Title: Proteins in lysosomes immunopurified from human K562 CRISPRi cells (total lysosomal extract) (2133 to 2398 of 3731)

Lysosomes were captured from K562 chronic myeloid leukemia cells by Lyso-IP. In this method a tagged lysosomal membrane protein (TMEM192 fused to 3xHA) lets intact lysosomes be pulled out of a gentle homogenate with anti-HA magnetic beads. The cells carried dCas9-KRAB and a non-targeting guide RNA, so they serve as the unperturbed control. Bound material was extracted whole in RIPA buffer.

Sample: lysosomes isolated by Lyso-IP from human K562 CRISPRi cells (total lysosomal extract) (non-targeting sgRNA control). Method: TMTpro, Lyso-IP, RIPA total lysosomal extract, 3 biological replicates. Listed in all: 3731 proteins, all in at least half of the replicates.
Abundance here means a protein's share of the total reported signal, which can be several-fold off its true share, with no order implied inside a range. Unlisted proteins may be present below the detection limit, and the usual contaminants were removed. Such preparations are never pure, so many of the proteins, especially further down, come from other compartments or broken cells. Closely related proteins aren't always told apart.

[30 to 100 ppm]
• ABCB5 ATP-binding cassette sub-family B member 5 [known location: cell membrane]
• ABCC5 ATP-binding cassette sub-family C member 5 [known location: basolateral cell membrane and Golgi]
• ABHD11 sn-1-specific diacylglycerol lipase ABHD11 [known location: mitochondrion]
• ABI1 Abl interactor 1 [known location: cytoplasm and nucleus]
• ACP1 Low molecular weight phosphotyrosine protein phosphatase [known location: cytoplasm]
• ACTR2 Actin-related protein 2 [known location: cytoplasm and cytoskeleton]
• ADH5 Alcohol dehydrogenase class-3 [known location: cytoplasm]
• AGPAT5 1-acyl-sn-glycerol-3-phosphate acyltransferase epsilon [known location: endoplasmic reticulum and nucleus]
• AK3 GTP:AMP phosphotransferase AK3, mitochondrial [known location: mitochondrion]
• ALDH5A1 Succinate-semialdehyde dehydrogenase, mitochondrial [known location: mitochondrion]
• ANKFY1 Rabankyrin-5 [known location: cytoplasm and endosome membrane]
• ANO10 Anoctamin-10 [known location: cell membrane]
• APRT Adenine phosphoribosyltransferase [known location: cytoplasm]
• ARFIP1 Arfaptin-1 [known location: Golgi]
• ARFRP1 ADP-ribosylation factor-related protein 1 [known location: Golgi]
• ARHGDIA Rho GDP-dissociation inhibitor 1 [known location: cytoplasm]
• ARMC1 Armadillo repeat-containing protein 1 [known location: cytoplasm and mitochondrion]
• ASPH Aspartyl/asparaginyl beta-hydroxylase [known location: endoplasmic reticulum and sarcoplasmic reticulum membrane]
• ATP1B2 Sodium/potassium-transporting ATPase subunit beta-2 [known location: cell membrane]
• ATP5MF ATP synthase F(0) complex subunit f, mitochondrial [known location: mitochondrion]
• AURKB Aurora kinase B [known location: nucleus and chromosome]
• AVL9 Late secretory pathway protein AVL9 homolog [known location: recycling endosome and membrane]
• BAG3 BAG family molecular chaperone regulator 3 [known location: nucleus and cytoplasm]
• BCAP29 B-cell receptor-associated protein 29 [known location: endoplasmic reticulum]
• BCLAF1 Bcl-2-associated transcription factor 1 [known location: cytoplasm and nucleus]
• BLZF1 Golgin-45 [known location: Golgi and nucleus]
• BRCC3 Lys-63-specific deubiquitinase BRCC36 [known location: nucleus and cytoplasm]
• BRK1 Protein BRICK1 [known location: cytoplasm and cytoskeleton]
• BZW2 eIF5-mimic protein 1 [known location: cytoplasm]
• CAND1 Cullin-associated NEDD8-dissociated protein 1 [known location: cytoplasm and nucleus]
• CAST Calpastatin
• CBX3 Chromobox protein homolog 3 [known location: nucleus]
• CD53 Leukocyte surface antigen CD53 [known location: cell membrane and cell junction]
• CD99 CD99 antigen [known location: membrane]
• CDC42SE1 CDC42 small effector protein 1 [known location: cytoplasm and cytoskeleton]
• CDS2 Phosphatidate cytidylyltransferase 2 [known location: endoplasmic reticulum]
• CENPF Centromere protein F [known location: cytoplasm and perinuclear region]
• CEP131 Centrosomal protein of 131 kDa [known location: cytoplasm and cytoskeleton]
• CEP350 Centrosome-associated protein 350 [known location: cytoplasm and cytoskeleton]
• CHCHD4 Mitochondrial intermembrane space import and assembly protein 40 [known location: mitochondrion]
• CHIC1 Cysteine-rich hydrophobic domain-containing protein 1 [known location: cell membrane and cytoplasmic vesicle]
• CHMP2A Charged multivesicular body protein 2a [known location: late endosome membrane and nucleus]
• CLASP1 CLIP-associating protein 1 [known location: cytoplasm and cytoskeleton]
• CNBP CCHC-type zinc finger nucleic acid binding protein [known location: nucleus and cytoplasm]
• COA7 Cytochrome c oxidase assembly factor 7 [known location: mitochondrion]
• COPG2 Coatomer subunit gamma-2 [known location: cytoplasm and cytosol]
• CSNK2A2 Casein kinase II subunit alpha' [known location: nucleus and cytoplasm]
• CST3 Cystatin-C [known location: secreted]
• CSTB Cystatin-B [known location: cytoplasm and nucleus]
• CTDSP1 Carboxy-terminal domain RNA polymerase II polypeptide A small phosphatase 1 [known location: nucleus]
• CYC1 Cytochrome c1, heme protein, mitochondrial [known location: mitochondrion]
• CYCS Cytochrome c [known location: mitochondrion]
• CYSTM1 Cysteine-rich and transmembrane domain-containing protein 1 [known location: membrane]
• DCAKD Dephospho-CoA kinase domain-containing protein
• DLGAP4 Disks large-associated protein 4 [known location: membrane]
• DNAJC1 DnaJ homolog subfamily C member 1 [known location: endoplasmic reticulum and nucleus]
• DNAJC10 DnaJ homolog subfamily C member 10 [known location: endoplasmic reticulum]
• DNAJC9 DnaJ homolog subfamily C member 9 [known location: nucleus and cytoplasm]
• DOCK11 Dedicator of cytokinesis protein 11
• DTYMK Thymidylate kinase
• DYNLRB1 Dynein light chain roadblock-type 1 [known location: cytoplasm and cytoskeleton]
• ECI2 Enoyl-CoA delta isomerase 2 [known location: mitochondrion and peroxisome]
• EHD3 EH domain-containing protein 3 [known location: recycling endosome membrane and cell membrane]
• EHHADH Peroxisomal bifunctional enzyme [known location: peroxisome]
• EIF3K Eukaryotic translation initiation factor 3 subunit K [known location: nucleus and cytoplasm]
• EIF4H Eukaryotic translation initiation factor 4H [known location: cytoplasm and perinuclear region]
• EIF5 Eukaryotic translation initiation factor 5 [known location: cytoplasm]
• ELP2 Elongator complex protein 2 [known location: cytoplasm and nucleus]
• EMC2 ER membrane protein complex subunit 2 [known location: endoplasmic reticulum]
• EPHB6 Ephrin type-B receptor 6 [known location: membrane and secreted]
• ERVK3-1 Endogenous retrovirus group K3 member 1
• EWSR1 RNA-binding protein EWS [known location: nucleus and cytoplasm]
• EXOC1 Exocyst complex component 1 [known location: midbody and midbody ring]
• EXOC2 Exocyst complex component 2 [known location: midbody and midbody ring]
• EXOC7 Exocyst complex component 7 [known location: cytoplasm and cytosol]
• FAM120A Constitutive coactivator of PPAR-gamma-like protein 1 [known location: cytoplasm and cell membrane]
• FAM133A Protein FAM133A
• FAM234A Protein FAM234A [known location: membrane]
• FAM98A Protein FAM98A
• FARSB Phenylalanine--tRNA ligase beta subunit [known location: cytoplasm]
• FCGR2A Low affinity immunoglobulin gamma Fc region receptor II-a [known location: cell membrane]
• FLII Protein flightless-1 homolog [known location: nucleus and cytoplasm]
• FXR1 RNA-binding protein FXR1 [known location: cytoplasm and cytoplasmic ribonucleoprotein granule]
• GCSH Glycine cleavage system H protein, mitochondrial [known location: mitochondrion]
• GHITM Growth hormone-inducible transmembrane protein [known location: mitochondrion]
• GNA11 Guanine nucleotide-binding protein subunit alpha-11 [known location: cell membrane and cytoplasm]
• GNG5B Guanine nucleotide-binding protein G(I)/G(S)/G(O) subunit gamma-5B [known location: cell membrane]
• GNL3 Guanine nucleotide-binding protein-like 3 [known location: nucleus and nucleolus]
• GOLGA7B Golgin subfamily A member 7B [known location: cell membrane and Golgi]
• GTF2H4 General transcription factor IIH subunit 4 [known location: nucleus]
• GYG1 Glycogenin-1 [known location: cytoplasm and nucleus]
• GYPA Glycophorin-A [known location: cell membrane]
• HELLS Lymphoid-specific helicase [known location: nucleus]
• HINT3 Adenosine 5'-monophosphoramidase HINT3 [known location: cytoplasm and nucleus]
• HNRNPLL Heterogeneous nuclear ribonucleoprotein L-like
• HSPA13 Heat shock 70 kDa protein 13 [known location: microsome and endoplasmic reticulum]
• HSPA14 Heat shock 70 kDa protein 14 [known location: cytoplasm and cytosol]
• HSPG2 Basement membrane-specific heparan sulfate proteoglycan core protein [known location: secreted and extracellular space]
• IL2RG Cytokine receptor common subunit gamma [known location: cell membrane and cell surface]
• IL6ST Interleukin-6 receptor subunit beta [known location: cell membrane and secreted]
• IPO11 Importin-11 [known location: cytoplasm and nucleus]
• IRF3 Interferon regulatory factor 3 [known location: cytoplasm and nucleus]
• KPNA1 Importin subunit alpha-5 [known location: cytoplasm and nucleus]
• KPNA4 Importin subunit alpha-3 [known location: cytoplasm and nucleus]
• LAMA5 Laminin subunit alpha-5 [known location: secreted and extracellular space]
• LANCL2 LanC-like protein 2 [known location: nucleus and cytoplasm]
• LAS1L Ribosomal biogenesis protein LAS1L [known location: nucleus and nucleolus]
• LIG3 DNA ligase 3 [known location: mitochondrion and nucleus]
• LRBA Lipopolysaccharide-responsive and beige-like anchor protein [known location: cell membrane and endoplasmic reticulum]
• LRRC8D Volume-regulated anion channel subunit LRRC8D [known location: cell membrane and endoplasmic reticulum]
• MARCHF3 E3 ubiquitin-protein ligase MARCHF3 [known location: cytoplasmic vesicle membrane and early endosome membrane]
• MARK1 Serine/threonine-protein kinase MARK1 [known location: cell membrane and cytoplasm]
• MAT2A S-adenosylmethionine synthase isoform type-2
• MCEE Methylmalonyl-CoA epimerase, mitochondrial [known location: mitochondrion]
• MDN1 Midasin [known location: nucleus and nucleolus]
• MEAF6 Chromatin modification-related protein MEAF6 [known location: nucleus and nucleolus]
• METAP2 Methionine aminopeptidase 2 [known location: cytoplasm]
• MFSD12 Major facilitator superfamily domain-containing protein 12 [known location: melanosome membrane and lysosome]
• MFSD5 Molybdate-anion transporter [known location: cell membrane]
• MINPP1 Multiple inositol polyphosphate phosphatase 1 [known location: endoplasmic reticulum and secreted]
• MIX23 Protein MIX23
• MKRN2 E3 ubiquitin-protein ligase makorin-2 [known location: cytoplasm and nucleus]
• MLST8 Target of rapamycin complex subunit LST8 [known location: lysosome and cytoplasm]
• MRPL15 Large ribosomal subunit protein uL15m [known location: mitochondrion]
• MRPL19 Large ribosomal subunit protein bL19m [known location: mitochondrion]
• MRPL3 Large ribosomal subunit protein uL3m [known location: mitochondrion]
• MRPL58 Large ribosomal subunit protein mL62 [known location: mitochondrion]
• MRPS15 Small ribosomal subunit protein uS15m [known location: mitochondrion]
• MRPS23 Small ribosomal subunit protein mS23 [known location: mitochondrion]
• MRPS30 Large ribosomal subunit protein mL65 [known location: mitochondrion]
• MTMR14 Phosphatidylinositol-3,5-bisphosphate 3-phosphatase MTMR14 [known location: cytoplasm]
• MTPAP Poly(A) RNA polymerase, mitochondrial [known location: cytoplasm and mitochondrion]
• MTREX Exosome RNA helicase MTR4 [known location: nucleus and nucleoplasm]
• MXRA8 Matrix remodeling-associated protein 8 [known location: cell membrane and cell junction]
• MYCBP c-Myc-binding protein [known location: cytoplasm and nucleus]
• NAA50 N-alpha-acetyltransferase 50 [known location: cytoplasm and nucleus]
• NCAPD2 Condensin complex subunit 1 [known location: nucleus and cytoplasm]
• NCKAP1 Nck-associated protein 1 [known location: cell membrane and cell projection]
• NDUFA2 NADH dehydrogenase [ubiquinone] 1 alpha subcomplex subunit 2 [known location: mitochondrion]
• NDUFA5 NADH dehydrogenase [ubiquinone] 1 alpha subcomplex subunit 5 [known location: mitochondrion]
• NDUFB4 NADH dehydrogenase [ubiquinone] 1 beta subcomplex subunit 4 [known location: mitochondrion]
• NDUFS5 NADH dehydrogenase [ubiquinone] iron-sulfur protein 5 [known location: mitochondrion]
• NDUFS7 NADH dehydrogenase [ubiquinone] iron-sulfur protein 7, mitochondrial [known location: mitochondrion]
• NDUFV1 NADH dehydrogenase [ubiquinone] flavoprotein 1, mitochondrial [known location: mitochondrion]
• NEDD4L E3 ubiquitin-protein ligase NEDD4-like [known location: cytoplasm and Golgi]
• NEK1 Serine/threonine-protein kinase Nek1 [known location: nucleus and cytoplasm]
• NENF Neudesin [known location: secreted and extracellular space]
• NLN Neurolysin, mitochondrial [known location: mitochondrion and cytoplasm]
• NMD3 60S ribosomal export protein NMD3 [known location: cytoplasm and nucleus]
• NMT2 Glycylpeptide N-tetradecanoyltransferase 2 [known location: cytoplasm and membrane]
• NOC2L Nucleolar complex protein 2 homolog [known location: nucleus and nucleoplasm]
• NOC4L Nucleolar complex protein 4 homolog [known location: nucleus and nucleolus]
• NOL12 Nucleolar protein 12 [known location: nucleus and nucleolus]
• NOP56 Nucleolar protein 56 [known location: nucleus and nucleolus]
• NRAS GTPase NRas [known location: cell membrane and Golgi]
• NRSN2 Neurensin-2 [known location: membrane]
• NUMB Protein numb homolog [known location: cell membrane and endosome membrane]
• NUP85 Nuclear pore complex protein Nup85 [known location: nucleus and nuclear pore complex]
• NUP88 Nuclear pore complex protein Nup88 [known location: nucleus and nuclear pore complex]
• OTUD3 OTU domain-containing protein 3 [known location: cytoplasm and nucleus]
• PAFAH1B3 Platelet-activating factor acetylhydrolase IB subunit alpha1 [known location: cytoplasm]
• PBXIP1 Pre-B-cell leukemia transcription factor-interacting protein 1 [known location: cytoplasm and cytoskeleton]
• PDXDC1 Pyridoxal-dependent decarboxylase domain-containing protein 1
• PFDN1 Prefoldin subunit 1
• PLCXD1 PI-PLC X domain-containing protein 1 [known location: cytoplasm]
• PLIN3 Perilipin-3 [known location: lipid droplet and endosome membrane]
• POLR1C DNA-directed RNA polymerases I and III subunit RPAC1 [known location: nucleus and nucleolus]
• PPM1F Protein phosphatase 1F
• PPP1R18 Phostensin [known location: cytoplasm and cytoskeleton]
• PPP2R2D Serine/threonine-protein phosphatase 2A 55 kDa regulatory subunit B delta isoform [known location: cytoplasm]
• PRMT1 Protein arginine N-methyltransferase 1 [known location: nucleus and nucleoplasm]
• PSMA3 Proteasome subunit alpha type-3 [known location: cytoplasm and nucleus]
• PSMB6 Proteasome subunit beta type-6 [known location: cytoplasm and nucleus]
• PSMD7 26S proteasome non-ATPase regulatory subunit 7
• PTBP1 Polypyrimidine tract-binding protein 1 [known location: nucleus]
• PTPRA Receptor-type tyrosine-protein phosphatase alpha [known location: cell membrane and cell junction]
• RAB20 Ras-related protein Rab-20 [known location: Golgi and cytoplasmic vesicle]
• RAB5B Ras-related protein Rab-5B [known location: cell membrane and early endosome membrane]
• RCN2 Reticulocalbin-2 [known location: endoplasmic reticulum]
• REEP4 Receptor expression-enhancing protein 4 [known location: endoplasmic reticulum]
• RETREG3 Reticulophagy regulator 3 [known location: endoplasmic reticulum]
• REXO4 RNA exonuclease 4 [known location: nucleus and nucleolus]
• RHD Blood group Rh(D) polypeptide [known location: cell membrane]
• RHOXF2 Rhox homeobox family member 2 [known location: nucleus]
• RIOK2 Serine/threonine-protein kinase RIO2 [known location: cytoplasm]
• RNPEP Aminopeptidase B [known location: secreted]
• RPL24 Large ribosomal subunit protein eL24 [known location: cytoplasm]
• RPL38 Large ribosomal subunit protein eL38 [known location: cytoplasm]
• RRP12 RRP12-like protein [known location: nucleus and nucleolus]
• RUFY1 RUN and FYVE domain-containing protein 1 [known location: early endosome membrane]
• SBF1 Myotubularin-related protein 5 [known location: cytoplasm and perinuclear region]
• SEC11A Signal peptidase complex catalytic subunit SEC11A [known location: endoplasmic reticulum]
• SEPTIN5 Septin-5 [known location: cytoplasm and cytoskeleton]
• SF1 Splicing factor 1 [known location: nucleus]
• SF3B4 Splicing factor 3B subunit 4 [known location: nucleus]
• SFT2D2 Vesicle transport protein SFT2B [known location: membrane]
• SHC1 SHC-transforming protein 1 [known location: cytoplasm and cell junction]
• SLC11A2 Natural resistance-associated macrophage protein 2 [known location: early endosome membrane and apical cell membrane]
• SLC12A7 Solute carrier family 12 member 7 [known location: cell membrane]
• SLC25A21 Mitochondrial 2-oxodicarboxylate carrier [known location: mitochondrion]
• SLC25A31 ADP/ATP translocase 4 [known location: mitochondrion and membrane]
• SLC2A8 Solute carrier family 2, facilitated glucose transporter member 8 [known location: cell membrane and cytoplasmic vesicle membrane]
• SLC31A1 High affinity copper uptake protein 1 [known location: cell membrane and early endosome membrane]
• SLC39A7 Zinc transporter SLC39A7 [known location: endoplasmic reticulum and Golgi]
• SLC4A7 Sodium bicarbonate cotransporter 3 [known location: basolateral cell membrane and apical cell membrane]
• SLC6A6 Sodium- and chloride-dependent taurine transporter [known location: cell membrane]
• SLC6A8 Sodium- and chloride-dependent creatine transporter 1 [known location: cell membrane and apical cell membrane]
• SLC7A2 Cationic amino acid transporter 2 [known location: cell membrane]
• SLIRP SRA stem-loop-interacting RNA-binding protein, mitochondrial [known location: mitochondrion and nucleus]
• SMARCA4 SWI/SNF-related matrix-associated actin-dependent regulator of chromatin subfamily A member 4 [known location: nucleus]
• SMC1A Structural maintenance of chromosomes protein 1A [known location: nucleus and chromosome]
• SMCHD1 Structural maintenance of chromosomes flexible hinge domain-containing protein 1 [known location: chromosome]
• SMU1 WD40 repeat-containing protein SMU1 [known location: cytoplasm and nucleus]
• SNRPA U1 small nuclear ribonucleoprotein A [known location: nucleus]
• SNW1 SNW domain-containing protein 1 [known location: nucleus]
• SPPL2B Signal peptide peptidase-like 2B [known location: cell membrane and Golgi]
• SPRYD7 SPRY domain-containing protein 7
• SRGN Serglycin [known location: cytoplasmic granule and cytolytic granule]
• STAMBP STAM-binding protein [known location: nucleus and membrane]
• STK26 Serine/threonine-protein kinase 26 [known location: cytoplasm and Golgi]
• STMN2 Stathmin-2 [known location: cytoplasm and perinuclear region]
• SUCLA2 Succinate--CoA ligase [ADP-forming] subunit beta, mitochondrial [known location: mitochondrion]
• TBC1D10B TBC1 domain family member 10B [known location: cytoplasm and cell membrane]
• TBC1D24 TBC1 domain family member 24 [known location: cell membrane and cytoplasm]
• TBK1 Serine/threonine-protein kinase TBK1 [known location: cytoplasm]
• TCEANC2 Transcription elongation factor A N-terminal and central domain-containing protein 2 [known location: nucleus]
• TFG Protein TFG [known location: endoplasmic reticulum]
• TGFBR3 Transforming growth factor beta receptor type 3 [known location: cell membrane and secreted]
• TIMM13 Mitochondrial import inner membrane translocase subunit Tim13 [known location: mitochondrion]
• TIMM9 Mitochondrial import inner membrane translocase subunit Tim9 [known location: mitochondrion]
• TM7SF3 Transmembrane 7 superfamily member 3 [known location: cell membrane]
• TMC6 Transmembrane channel-like protein 6 [known location: endoplasmic reticulum and Golgi]
• TMEM115 Transmembrane protein 115 [known location: Golgi]
• TMEM126A Transmembrane protein 126A [known location: mitochondrion]
• TMEM161A Transmembrane protein 161A [known location: membrane]
• TMEM181 Transmembrane protein 181 [known location: membrane]
• TMEM203 Transmembrane protein 203 [known location: endoplasmic reticulum and lysosome]
• TMX2 Thioredoxin-related transmembrane protein 2 [known location: endoplasmic reticulum and mitochondrion]
• TNFRSF1B Tumor necrosis factor receptor superfamily member 1B [known location: cell membrane and secreted]
• TNFRSF8 Tumor necrosis factor receptor superfamily member 8 [known location: cell membrane and cytoplasm]
• TOR1AIP2 Torsin-1A-interacting protein 2 [known location: endoplasmic reticulum and nucleus]
• TPM2 Tropomyosin beta chain [known location: cytoplasm and cytoskeleton]
• TPST2 Protein-tyrosine sulfotransferase 2 [known location: Golgi]
• TRA2B Transformer-2 protein homolog beta [known location: nucleus]
• TRIAP1 TP53-regulated inhibitor of apoptosis 1 [known location: mitochondrion]
• TRPM7 Transient receptor potential cation channel subfamily M member 7 [known location: cell membrane and cytoplasmic vesicle membrane]
• TSNAX Translin-associated protein X [known location: cytoplasm and perinuclear region]
• TSPAN31 Tetraspanin-31 [known location: membrane]
• TWF1 Twinfilin-1 [known location: cytoplasm and cytoskeleton]
• TWSG1 Twisted gastrulation protein homolog 1 [known location: secreted]
• UGP2 UTP--glucose-1-phosphate uridylyltransferase [known location: cytoplasm]
• UQCC2 Ubiquinol-cytochrome c reductase complex assembly factor 2 [known location: mitochondrion]
• UQCRH Cytochrome b-c1 complex subunit 6, mitochondrial [known location: mitochondrion]
• USP9Y Ubiquitin carboxyl-terminal hydrolase 9Y
• UTP11 Probable U3 small nucleolar RNA-associated protein 11 [known location: nucleus and nucleolus]
• UXS1 UDP-glucuronic acid decarboxylase 1 [known location: Golgi]
• VAMP2 Vesicle-associated membrane protein 2 [known location: cytoplasmic vesicle and secretory vesicle]
• VBP1 Prefoldin subunit 3 [known location: cytoplasm and nucleus]
• VPS26B Vacuolar protein sorting-associated protein 26B [known location: cytoplasm and membrane]
• WDR41 WD repeat-containing protein 41 [known location: cytoplasm]
• WDR74 WD repeat-containing protein 74 [known location: nucleus and nucleolus]
• XPO5 Exportin-5 [known location: nucleus and cytoplasm]
• ZC3H11A Zinc finger CCCH domain-containing protein 11A [known location: nucleus]
• ZDHHC5 Palmitoyltransferase ZDHHC5 [known location: cell membrane and synapse]
• ZFYVE16 Zinc finger FYVE domain-containing protein 16 [known location: cytoplasm and early endosome membrane]
• ZNF593 Zinc finger protein 593 [known location: nucleus and nucleolus]